Protein abundance in vehicle-treated human GP2d colorectal cancer cells (1 to 281 of 6197)

GP2d is a human colorectal cancer cell line driven by mutant KRAS. These are whole-cell lysates of cells given DMSO vehicle for 8 hours as the untreated reference in a study of small-molecule KRAS degraders, measured by isobaric-tag proteomics.

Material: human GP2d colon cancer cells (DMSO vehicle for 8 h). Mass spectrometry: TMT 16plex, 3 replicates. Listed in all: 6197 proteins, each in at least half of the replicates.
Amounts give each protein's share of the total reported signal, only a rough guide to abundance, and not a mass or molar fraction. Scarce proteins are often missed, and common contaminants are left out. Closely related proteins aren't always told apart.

KRT8 [P05787]: 6500 ppm; FASN [P49327]: 5300 ppm; AHNAK [Q09666]: 5200 ppm; HSPD1 [P10809]: 5100 ppm; KRT18 [P05783]: 4800 ppm; ACTG1 [P63261]: 4400 ppm; MYH9 [P35579]: 4300 ppm; HSP90AB1 [P08238]: 3900 ppm; PLEC [Q15149]: 3800 ppm; HSPA8 [P11142]: 3700 ppm; EEF1A1/EEF1A1P5 [P68104]: 3500 ppm; PKM [P14618]: 3400 ppm; GAPDH [P04406]: 3400 ppm; ACTN4 [O43707]: 3300 ppm; CLTC [Q00610]: 2900 ppm; EEF2 [P13639]: 2900 ppm; SPTAN1 [Q13813]: 2900 ppm; ENO1 [P06733]: 2900 ppm; SPTBN1 [Q01082]: 2800 ppm; DSP [P15924]: 2800 ppm.
DYNC1H1 [Q14204]: 2700 ppm; FLNA [P21333]: 2600 ppm; TUBB4B [P68371]: 2600 ppm; TUBA1B [P68363]: 2600 ppm; H2BC17/H2BC21/H2BC3/… [P23527]: 2500 ppm; HSPA5 [P11021]: 2300 ppm; HSP90B1 [P14625]: 2300 ppm; HSPA9 [P38646]: 2300 ppm; PRKDC [P78527]: 2300 ppm; ATP1A1 [P05023]: 2100 ppm; ATP5F1B [P06576]: 2100 ppm; NCL [P19338]: 2000 ppm; LRPPRC [P42704]: 2000 ppm; FLNB [O75369]: 2000 ppm; HNRNPK [P61978]: 1900 ppm; PDIA3 [P30101]: 1900 ppm; GSTP1 [P09211]: 1900 ppm; GPI [P06744]: 1900 ppm; HSP90AA1 [P07900]: 1800 ppm; PGK1 [P00558]: 1800 ppm.
HNRNPU [Q00839]: 1800 ppm; RRBP1 [Q9P2E9]: 1700 ppm; IQGAP1 [P46940]: 1700 ppm; KRT19 [P08727]: 1700 ppm; NPM1 [P06748]: 1700 ppm; P4HB [P07237]: 1700 ppm; ATP5F1A [P25705]: 1700 ppm; TKT [P29401]: 1700 ppm; ALDOA [P04075]: 1700 ppm; HSPA4 [P34932]: 1700 ppm; XRCC6 [P12956]: 1600 ppm; ANXA2/ANXA2P2 [P07355]: 1600 ppm; CALR [P27797]: 1600 ppm; VCL [P18206]: 1600 ppm; EPPK1 [P58107]: 1600 ppm; GDI2 [P50395]: 1600 ppm; YWHAE [P62258]: 1600 ppm; LDHB [P07195]: 1600 ppm; MKI67 [P46013]: 1600 ppm; LDHA [P00338]: 1600 ppm.
CALM3/CALM2/CALM1 [P0DP25]: 1500 ppm; EIF4A1 [P60842]: 1500 ppm; GCN1 [Q92616]: 1500 ppm; HNRNPM [P52272]: 1500 ppm; UBA1 [P22314]: 1500 ppm; ACLY [P53396]: 1500 ppm; EIF4G1 [Q04637]: 1500 ppm; VIL1 [P09327]: 1500 ppm; VCP [P55072]: 1500 ppm; HNRNPA2B1 [P22626]: 1500 ppm; PPIA [P62937]: 1400 ppm; PPA1 [Q15181]: 1400 ppm; CCT5 [P48643]: 1400 ppm; SNRNP200 [O75643]: 1400 ppm; PARP1 [P09874]: 1400 ppm; CAD [P27708]: 1400 ppm; H4C1 [P62805]: 1400 ppm; EPRS1 [P07814]: 1300 ppm; VDAC1 [P21796]: 1300 ppm; STIP1 [P31948]: 1300 ppm.
CCT8 [P50990]: 1300 ppm; CCT3 [P49368]: 1300 ppm; SYNCRIP [O60506]: 1300 ppm; DHX9 [Q08211]: 1300 ppm; CANX [P27824]: 1300 ppm; IDH1 [O75874]: 1300 ppm; FKBP4 [Q02790]: 1300 ppm; PRPF8 [Q6P2Q9]: 1300 ppm; NME2 [P22392]: 1200 ppm; PDIA4 [P13667]: 1200 ppm; LMNA [P02545]: 1200 ppm; CCT2 [P78371]: 1200 ppm; FABP5 [Q01469]: 1200 ppm; RPL3 [P39023]: 1200 ppm; PRDX1 [Q06830]: 1200 ppm; ACAA2 [P42765]: 1200 ppm; TLN1 [Q9Y490]: 1200 ppm; TAGLN2 [P37802]: 1200 ppm; TPI1 [P60174]: 1200 ppm; EPB41L2 [O43491]: 1200 ppm.
CCT6A [P40227]: 1100 ppm; RANBP2 [P49792]: 1100 ppm; CFL1 [P23528]: 1100 ppm; EZR [P15311]: 1100 ppm; HNRNPC [P07910]: 1100 ppm; PGAM1 [P18669]: 1100 ppm; HMGB1/HMGB1P1 [P09429]: 1100 ppm; RPN1 [P04843]: 1100 ppm; GART [P22102]: 1100 ppm; XRCC5 [P13010]: 1100 ppm; EIF3A [Q14152]: 1100 ppm; MTHFD1 [P11586]: 1100 ppm; SELENBP1 [Q13228]: 1100 ppm; TPR [P12270]: 1100 ppm; SSB [P05455]: 1100 ppm; TCP1 [P17987]: 1100 ppm; YWHAZ [P63104]: 1000 ppm; RPSA [P08865]: 1000 ppm; HNRNPL [P14866]: 1000 ppm; HYOU1 [Q9Y4L1]: 1000 ppm.
CCT7 [Q99832]: 1000 ppm; RPS2 [P15880]: 1000 ppm; PCNA [P12004]: 1000 ppm; PGD [P52209]: 1000 ppm; NUDC [Q9Y266]: 1000 ppm; TUBB [P07437]: 1000 ppm; SERBP1 [Q8NC51]: 1000 ppm; ILF3 [Q12906]: 990 ppm; PABPC4 [Q13310]: 990 ppm; AARS1 [P49588]: 990 ppm; TRIM28 [Q13263]: 980 ppm; LGALS4 [P56470]: 970 ppm; TOP1 [P11387]: 970 ppm; TFRC [P02786]: 960 ppm; KPNB1 [Q14974]: 960 ppm; MYOF [Q9NZM1]: 960 ppm; EIF5A/EIF5AL1 [P63241]: 960 ppm; VDAC2 [P45880]: 950 ppm; HSPA1A/HSPA1B [P0DMV8]: 940 ppm; PFN1 [P07737]: 940 ppm.
SFPQ [P23246]: 930 ppm; MDH2 [P40926]: 930 ppm; DDX21 [Q9NR30]: 920 ppm; IPO5 [O00410]: 920 ppm; SF3B1 [O75533]: 920 ppm; DSG2 [Q14126]: 920 ppm; ATP2A2 [P16615]: 920 ppm; MACF1 [Q9UPN3]: 920 ppm; C1QBP [Q07021]: 920 ppm; EEF1G [P26641]: 910 ppm; ALDH18A1 [P54886]: 910 ppm; HDLBP [Q00341]: 910 ppm; ATIC [P31939]: 910 ppm; LGALS3 [P17931]: 910 ppm; PPIB [P23284]: 900 ppm; CCT4 [P50991]: 900 ppm; CKAP5 [Q14008]: 900 ppm; PDCD6IP [Q8WUM4]: 900 ppm; HNRNPA1 [P09651]: 900 ppm; NOLC1 [Q14978]: 890 ppm.
PABPC1 [P11940]: 890 ppm; CDH17 [Q12864]: 890 ppm; JUP [P14923]: 880 ppm; ALDH1B1 [P30837]: 880 ppm; MAP4 [P27816]: 880 ppm; CAP1 [Q01518]: 880 ppm; PSMD2 [Q13200]: 880 ppm; RPL5 [P46777]: 870 ppm; MYO1B [O43795]: 870 ppm; SUPT16H [Q9Y5B9]: 870 ppm; TOP2B [Q02880]: 860 ppm; SFN [P31947]: 860 ppm; NQO1 [P15559]: 860 ppm; PA2G4 [Q9UQ80]: 850 ppm; KIF5B [P33176]: 850 ppm; TALDO1 [P37837]: 850 ppm; RACK1 [P63244]: 850 ppm; ANPEP [P15144]: 850 ppm; TPM3 [P06753]: 840 ppm; DDX3X/DDX3Y [O00571]: 840 ppm.
H1-2 [P16403]: 830 ppm; GFPT1 [Q06210]: 830 ppm; RPS3 [P23396]: 830 ppm; MVP [Q14764]: 830 ppm; ACTC1/ACTA1 [P68032]: 830 ppm; RPL10A [P62906]: 820 ppm; EPCAM [P16422]: 820 ppm; TJP2 [Q9UDY2]: 820 ppm; CAND1 [Q86VP6]: 820 ppm; MYH14 [Q7Z406]: 820 ppm; RPL4 [P36578]: 810 ppm; NASP [P49321]: 810 ppm; CHD4 [Q14839]: 810 ppm; SQOR [Q9Y6N5]: 800 ppm; LARS1 [Q9P2J5]: 800 ppm; GANAB [Q14697]: 800 ppm; UBR4 [Q5T4S7]: 800 ppm; SF3B3 [Q15393]: 790 ppm; PSMC1 [P62191]: 790 ppm; SLC25A6 [P12236]: 790 ppm.
DDB1 [Q16531]: 790 ppm; DHX15 [O43143]: 790 ppm; ACTN1 [P12814]: 790 ppm; HSPA4L [O95757]: 790 ppm; HADHA [P40939]: 780 ppm; FH [P07954]: 780 ppm; CACYBP [Q9HB71]: 780 ppm; TOP2A [P11388]: 770 ppm; KTN1 [Q86UP2]: 770 ppm; KRT20 [P35900]: 770 ppm; PSMD1 [Q99460]: 770 ppm; TCOF1 [Q13428]: 770 ppm; MCM2 [P49736]: 770 ppm; PTBP1 [P26599]: 760 ppm; MDN1 [Q9NU22]: 760 ppm; TARS1 [P26639]: 760 ppm; SND1 [Q7KZF4]: 750 ppm; SERPINB1 [P30740]: 750 ppm; SLC12A2 [P55011]: 750 ppm; HNRNPAB [Q99729]: 740 ppm.
ITGA6 [P23229]: 740 ppm; RPLP0/RPLP0P6 [P05388]: 740 ppm; MCM4 [P33991]: 740 ppm; RPS27A [P62979]: 740 ppm; AHCY [P23526]: 740 ppm; RPS4X [P62701]: 740 ppm; HUWE1 [Q7Z6Z7]: 730 ppm; XPO1 [O14980]: 730 ppm; EIF4A3 [P38919]: 730 ppm; CSDE1 [O75534]: 720 ppm; RBMX [P38159]: 720 ppm; MYBBP1A [Q9BQG0]: 720 ppm; CAPN1 [P07384]: 720 ppm; ALDH2 [P05091]: 720 ppm; NUMA1 [Q14980]: 710 ppm; RPS3A [P61247]: 710 ppm; IMMT [Q16891]: 710 ppm; PCBP2 [Q15366]: 710 ppm; EIF3B [P55884]: 710 ppm; HSPE1 [P61604]: 700 ppm.
COPA [P53621]: 700 ppm; PDIA6 [Q15084]: 700 ppm; EIF4G2 [P78344]: 700 ppm; ECHS1 [P30084]: 700 ppm; RARS1 [P54136]: 700 ppm; MATR3 [P43243]: 700 ppm; NPEPPS [P55786]: 700 ppm; EIF5B [O60841]: 690 ppm; IARS1 [P41252]: 680 ppm; H2AC18/H2AC14/H2AC12/… [Q6FI13]: 680 ppm; CTNNA1 [P35221]: 680 ppm; KHSRP [Q92945]: 680 ppm; LRBA [P50851]: 680 ppm; PSMD3 [O43242]: 680 ppm; HK1 [P19367]: 670 ppm; PSMC3 [P17980]: 670 ppm; RPL7 [P18124]: 670 ppm; MTREX [P42285]: 670 ppm; GMPS [P49915]: 670 ppm; RPS15 [P62841]: 670 ppm.
UGDH [O60701]: 670 ppm; PLS1 [Q14651]: 670 ppm; GOT2 [P00505]: 670 ppm; USP14 [P54578]: 670 ppm; SMC2 [O95347]: 670 ppm; EFTUD2 [Q15029]: 670 ppm; RUVBL1 [Q9Y265]: 660 ppm; HNRNPH1 [P31943]: 660 ppm; DDX17 [Q92841]: 660 ppm; RUVBL2 [Q9Y230]: 660 ppm; TRAP1 [Q12931]: 660 ppm; RPS6KA1 [Q15418]: 660 ppm; SMARCA5 [O60264]: 660 ppm; SMC1A [Q14683]: 660 ppm; HNRNPR [O43390]: 660 ppm; NONO [Q15233]: 660 ppm; COPB2 [P35606]: 650 ppm; SF3B2 [Q13435]: 650 ppm; RNPEP [Q9H4A4]: 650 ppm; PEBP1 [P30086]: 650 ppm.
LRRC59 [Q96AG4]: 650 ppm.

Keratins 8 and 18, with keratin 19 and desmoplakin further down, rank among the most abundant proteins, which fits a simple epithelium of intestinal origin. Fatty acid synthase sits near the very top, a common feature of colorectal cancer cells. The rest of the top is the usual mix of cytoskeletal proteins, chaperones, glycolytic enzymes and translation factors.